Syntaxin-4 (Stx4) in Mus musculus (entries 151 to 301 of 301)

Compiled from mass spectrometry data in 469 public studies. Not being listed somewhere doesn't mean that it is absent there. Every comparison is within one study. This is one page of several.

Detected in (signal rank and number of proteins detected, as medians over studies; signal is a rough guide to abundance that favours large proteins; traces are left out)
• bone marrow monocytes; #2400 of 4100 (1 study)
• ileum; #3000 of 6100 (1 study)
• forepaw; #2200 of 3500 (1 study)
• soleus muscle; #2600 of 4900 (4 studies, 1700 to 2900)
• CD8+ T cells; #3100 of 6700 (11 studies, middle half 2900 to 3400)
• bone marrow; #3300 of 7600 (2 studies, 2700 to 3900)
• lung adenocarcinoma cells; #2800 of 5500 (1 study)
• cardiomyocytes; #2800 of 5500 (1 study)
• intestinal organoids; #2600 of 4600 (1 study)
• lung fibroblasts; #3300 of 7100 (1 study)
• AML12 cells; #3000 of 5800 (2 studies, 2400 to 3600)
• blood myeloid cells; #3100 of 6000 (1 study)
• large intestine; #3400 of 7300 (1 study)
• primary myoblasts; #2800 of 5000 (2 studies, 2200 to 3500)
• sublingual gland; #2500 of 3900 (1 study)
• MEF cells; #2900 of 5100 (1 study)
• cecum; #2600 of 4200 (1 study)
• submandibular gland; #2500 of 3900 (1 study)
• Hoxb8-derived neutrophils; #2500 of 3900 (1 study)
• pericytes; #2900 of 5000 (1 study)
• testis; #3500 of 7200 (5 studies, 1100 to 5600)
• full-grown oocytes; #2700 of 4200 (1 study)
• cerebral cortex; #3300 of 6500 (4 studies, 2900 to 5600)
• oocytes; #2500 of 3700 (1 study)
• embryonic stem cells; #3200 of 5700 (9 studies, middle half 2900 to 3500)
• bEnd.3 cells; #3000 of 5300 (2 studies, 2600 to 3500)
• cytotoxic T cells; #3400 of 6700 (4 studies, 3000 to 3900)
• NSC-34 cells; #3400 of 6300 (1 study)
• striatum; #3400 of 6500 (5 studies, 1900 to 3700)
• activated CD4+ T cells; #2900 of 4600 (2 studies, 2800 to 3000)
• T-cell blasts; #2700 of 4100 (1 study)
• pancreatic epithelial cells; #3100 of 5400 (1 study)
• spinal cord neural stem cells; #3100 of 5400 (1 study)
• B16 cells; #3200 of 5600 (1 study)
• Hoxb8 progenitor cells; #3000 of 4800 (1 study)
• BMA3.1A7 cells; #3200 of 5500 (1 study)
• prefrontal cortex; #3000 of 4900 (2 studies, 2600 to 3500)
• NIH-3T3 cells; #3300 of 5700 (5 studies, 2600 to 3900)
• spleen B cells; #3300 of 5900 (2 studies, 3300 to 3400)
• CGR8 cells; #3400 of 6000 (1 study)
• hypothalamus; #3600 of 6700 (4 studies, 1700 to 4400)
• mIMCD3 cells; #3300 of 5400 (1 study)
• marginal zone B cells; #3200 of 4900 (1 study)
• splenic marginal zone B cells; #3200 of 4900 (1 study)
• calvarial osteoblasts; #3200 of 4800 (1 study)
• Ba/F3 cells; #3500 of 5700 (1 study)
• T cells; #3800 of 6800 (2 studies, 3100 to 4600)
• lung tumor; #3500 of 5500 (1 study)
• retina; #4100 of 7300 (3 studies, 1500 to 5100)
• iKras PDAC cells; #3400 of 5100 (1 study)
• LLC cells; #3500 of 5500 (1 study)
• Th2 cells; #4100 of 7200 (2 studies, 3300 to 4900)
• small cell lung cancer cells; #3700 of 5700 (1 study)
• activated B cells; #4300 of 7800 (2 studies, 4200 to 4300)
• neural retina; #3500 of 5300 (1 study)
• pluripotent stem cells; #4100 of 7000 (1 study)
• small intestine; #3800 of 6000 (2 studies, 3300 to 4200)
• late 2-cell embryo; #3600 of 5200 (2 studies, 3500 to 3600)
• blood progenitor cells; #4500 of 8300 (1 study)
• ML-1 cells; #4200 of 7000 (1 study)
• cardiac outflow tract; #4100 of 6200 (1 study)
• LM3 cells; #4000 of 5800 (1 study)
• hippocampal neurons; #4700 of 7300 (2 studies, 3800 to 5600)
• posterior presomitic mesoderm; #4900 of 7400 (1 study)
• embryo head; #4900 of 7400 (1 study)
• somites; #5100 of 7500 (1 study)
• mammary xenograft tumor (Homo sapiens with Mus musculus); #5400 of 8100 (1 study)
• anterior presomitic mesoderm; #5200 of 7500 (1 study)
• MIN6 cells; #5700 of 8300 (1 study)

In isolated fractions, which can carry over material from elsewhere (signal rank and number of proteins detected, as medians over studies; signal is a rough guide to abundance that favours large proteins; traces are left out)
• T-cell blasts, exosomes; #290 of 3100 (1 study)
• brain and spinal cord, myelin; #380 of 4400 (1 study)
• T-cell blasts, T-cell immunological synaptosomes; #340 of 3300 (1 study)
• bone marrow-derived macrophages, phagosomes; #290 of 2100 (1 study)
• splenic dendritic cells, plasma membrane; #250 of 1400 (1 study)
• lung, nuclear extract; #720 of 7400 (1 study)
• cytotoxic T cells, extracellular vesicles; #340 of 1500 (1 study)
• kidney, nuclear extract; #820 of 7200 (1 study)
• GT1-7 cells, mitochondria; #590 of 3400 (1 study)
• brain, myelin; #410 of 1600 (1 study)
• MH-S cells, extracellular vesicles; #700 of 4300 (1 study)
• B16-F1R2 cells, extracellular vesicles; #430 of 1500 (1 study)
• brain endothelial cells, extracellular vesicles; #770 of 4900 (1 study)
• liver, extracellular matrix; #640 of 2800 (1 study)
• GT1-7 cells, light organelle pellet; #760 of 3500 (1 study)
• E0771 LM2 cells, plasma membrane; #750 of 3300 (1 study)
• liver, nuclear extract; #1200 of 6500 (1 study)
• dermal microvascular endothelial cells, extracellular vesicles; #870 of 3300 (1 study)
• bone marrow, membranes; #1600 of 8500 (1 study)
• hippocampus, synaptosomes; #2100 of 8100 (1 study)
• cerebral cortex, synaptosomes; #2200 of 8100 (1 study)
• brain microvessels, microvascular fragments; #2600 of 9100 (1 study)

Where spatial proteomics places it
• plasma membrane; kidney, liver, tibialis anterior muscle, E14TG2a cells

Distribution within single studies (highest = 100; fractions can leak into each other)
• lung 100, kidney 30, spleen 29, thymus 23
• cultured microglia 100, BV-2 cells 52, microglia 32
• gonadal adipose tissue 100, subcutaneous white adipose tissue 87, lung 81, large intestine 58, down to bone marrow 41
• sciatic nerve 100, paw skin 62, dorsal root ganglion 39, dorsal spinal cord 32
• fractions of 4T1 cells: small extracellular vesicles 100, large extracellular vesicles 61, 2800 g pellet 56, motile vesicles 34, down to blebbisomes 22

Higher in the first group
• LPS (24 h) vs untreated, wild type [bone marrow-derived macrophages from mice]: 1.6× (n=3)
• 4 weeks vs 1 week of age [brain of C57BL/6J mice]: 2.1× (n=9)
• IL-4 vs untreated [cultured primary mouse mast cells]: 1.5× (n=4)
• ERK inhibitor (24 h) vs DMSO [primary myoblasts isolated from mouse gastrocnemius muscle and expanded in culture]: 1.5× (n=3)
• IFN-γ activation vs resting [phagosomes isolated from RAW264.7 mouse macrophages]: 2.5× (n=3)
• old vs young [back skin of mice]: 1.5× (n=4)
• zygotene vs leptotene spermatocytes [sorted male germ cells from mouse testis]: 1.6× (n=3)

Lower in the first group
• trametinib plus nintedanib (3 days) vs untreated [secreted proteins in concentrated culture supernatant of mouse 9091 pancreatic cancer cells]: 1.8× (n=3)
• anti-IgM + anti-CD40 (40 h) vs naive [B cells purified from lymph nodes of adult C57BL/6 mice]: 1.6× (n=3)
• wild-type C. rodentium-attached cells (6 dpi) vs uninfected [EpCAM+ colonic epithelial cells sorted from distal colon of C57BL/6 mice]: 1.5× (n=3)
• CRM12 C. rodentium-attached cells (6 dpi) vs uninfected [EpCAM+ colonic epithelial cells sorted from distal colon of C57BL/6 mice]: 1.3× (n=3)
• day 3 vs day 0 of reprogramming, wild-type [mouse embryonic fibroblasts and early iPSC colonies during reprogramming with Yamanaka factors]: 1.6× (n=3)
• day 3 vs day 0 of reprogramming, CYLD-deficient [mouse embryonic fibroblasts and early iPSC colonies during reprogramming with Yamanaka factors]: 1.5× (n=3)
• Lonp1 siRNA knockdown (48 h) vs non-targeting siRNA [immortalized mouse embryonic fibroblasts]: quantified only in control (n=3)
• LPS (24 h) vs untreated [immortalized mouse macrophages (wild type)]: 1.9× (n=3)
• LPS (6 h) vs untreated, in MARCKS knockout cells [immortalized mouse macrophages with CRISPR MARCKS knockout]: 1.8× (n=3)
• LPS (24 h) vs untreated, in MARCKS knockout cells [immortalized mouse macrophages with CRISPR MARCKS knockout]: 2.2× (n=3)
• DEN-induced tumor vs saline-treated liver [mitochondria isolated from liver of adult C3H/HeJ mice]: 1.6× (n=8)
• IMT vs vehicle, both on a chow diet [ultrapure mitochondria isolated from liver of adult male C57BL/6N mice on a chow diet]: 2.2× (n=3)
• 4F mini-oocytes (day 21) vs in vivo fully grown oocytes [oocyte-like cells (mini-oocytes) induced in culture from mouse embryonic stem cells vs fully grown oocytes collected from ovaries of mice]: 5× (n=3)
• 8F mini-oocytes (day 21) vs in vivo fully grown oocytes [oocyte-like cells (mini-oocytes) induced in culture from mouse embryonic stem cells vs fully grown oocytes collected from ovaries of mice]: 2.3× (n=3)
• valinomycin with oleic acid vs valinomycin alone [mouse NIH-3T3 fibroblasts]: quantified only in Valinomycin (n=3)
• early pachytene vs zygotene spermatocytes [sorted male germ cells from mouse testis]: 2× (n=3)

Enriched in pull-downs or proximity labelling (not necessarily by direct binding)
• TBK1 pull-down vs GFP alone [affinity pull-downs from cultured mouse cells]: quantified only in TBK1 bait (n=8)

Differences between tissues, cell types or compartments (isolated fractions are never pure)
• MoVes vs small EVs [extracellular vesicles from mouse 4T1 breast cancer cells]: 2.5× lower (n=3)
• MoVes vs large EVs [extracellular vesicles from mouse 4T1 breast cancer cells]: 2× lower (n=3)
• isolated brain endothelial cells vs full brain tissue [Mus musculus]: 1.7× higher (n=4)
• cerebellum vs frontal cortex [Mus musculus]: 1.8× higher (n=8)
• kidney vs brain [Mus musculus]: 1.5× higher (n=2)
• kidney vs liver, ZT4 [Mus musculus nuclear extract]: 1.6× higher (n=3)
• lung vs kidney [Mus musculus]: 2.9× higher (n=3)
• lung vs liver [Mus musculus membranes]: 1.9× higher (n=3)
• lung vs liver, ZT7 [Mus musculus nuclear extract]: 1.7× higher (n=3)
• lung vs liver, ZT10 [Mus musculus nuclear extract]: 2× higher (n=3)
• TIS vs parental cell lysate [Mus musculus T-cell blasts]: 57× higher (n=3)
• exosomes vs parental cell lysate [Mus musculus T-cell blasts]: 92× higher (n=3)
• TIS vs parental cell lysate [Mus musculus T-cell blasts]: 120× higher (n=3)
• exosomes vs parental cell lysate [Mus musculus T-cell blasts]: 31× higher (n=3)

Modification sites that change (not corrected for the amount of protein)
• S117 phosphorylation (P70452): TNF vs untreated, both insulin-stimulated [mouse 3T3-L1 adipocytes differentiated in culture]: 2× higher (n=4)
• S117 phosphorylation (P70452): antimycin A vs untreated, both insulin-stimulated [mouse 3T3-L1 adipocytes differentiated in culture]: 1.5× higher (n=4)
• S117 phosphorylation (P70452): TNF vs untreated, both unstimulated [mouse 3T3-L1 adipocytes differentiated in culture]: 1.7× higher (n=4)
• S117 phosphorylation (P70452): JAK2 V617F vs wild-type JAK2, both untreated [mouse Ba/F3 pro-B cells expressing JAK2]: quantified only in WT untreated (n=4)
• S117 phosphorylation (P70452): Ybx1 shRNA knockdown vs non-targeting shRNA [mouse Ba/F3 pro-B cells expressing JAK2 V617F]: 4.2× lower (n=4)
• S117 phosphorylation (P70452): Fgfr2 lacking exon 18 overexpression vs GFP [mouse NMuMG mammary epithelial cells stably expressing the indicated construct]: 1.9× higher (n=4)
• S15 phosphorylation (P70452): TrkC D240A;D242A knock-in vs wild type [cortex of 4-6 week-old mice]: 1.6× lower (n=4)
• S208 phosphorylation (P70452): JAK2 V617F vs wild-type JAK2, both untreated [mouse Ba/F3 pro-B cells expressing JAK2]: quantified only in WT untreated (n=4)
• Y115 phosphotyrosine (P70452): Fgfr2 lacking exon 18 vs full-length Fgfr2 [mouse NMuMG mammary epithelial cells stably expressing the indicated construct]: 2× higher (n=3)
• Y251 phosphorylation (P70452): BCNU and auranofin (2 h) vs untreated, both stimulated with insulin [3T3-L1 adipocytes differentiated in culture from fibroblasts]: 1.8× higher (n=4)
• Y251 phosphorylation (P70452): insulin stimulation vs no insulin, both untreated [3T3-L1 adipocytes differentiated in culture from fibroblasts]: quantified only in control insulin (n=4)
• Y251 phosphorylation (P70452): insulin (100 nM, 10 min) vs no insulin, in dexamethasone-treated cells [mouse 3T3-L1 adipocytes differentiated in culture]: quantified only in dex insulin (n=4)
• Y251 phosphorylation (P70452): insulin (100 nM, 10 min) vs no insulin, in MPQ-treated cells [mouse 3T3-L1 adipocytes differentiated in culture]: quantified only in MPQ insulin (n=4)
• Y251 phosphorylation (P70452): chronic insulin vs untreated, both insulin-stimulated [mouse 3T3-L1 adipocytes differentiated in culture]: 2.7× lower (n=4)
• Y251 phosphorylation (P70452): TNF vs untreated, both insulin-stimulated [mouse 3T3-L1 adipocytes differentiated in culture]: 2.4× lower (n=4)
• Y251 phosphotyrosine (P70452): Fgfr2 lacking exon 18 vs full-length Fgfr2 [mouse NMuMG mammary epithelial cells stably expressing the indicated construct]: 3.6× higher (n=3)